# CAPZA2, F-actin-capping protein subunit alpha in Chlorocebus sabaeus

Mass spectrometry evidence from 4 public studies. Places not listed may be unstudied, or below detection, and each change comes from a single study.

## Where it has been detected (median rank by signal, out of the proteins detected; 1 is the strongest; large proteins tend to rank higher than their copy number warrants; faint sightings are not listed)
  COS-7 cells	#370 of 7900 (1 study)
  Vero E6 cells (Chlorocebus sabaeus with Severe acute respiratory syndrome coronavirus 2)	#1400 of 4300 (3 studies, 580 to 4300)
  Vero E6 cells	#1900 of 4000 (1 study)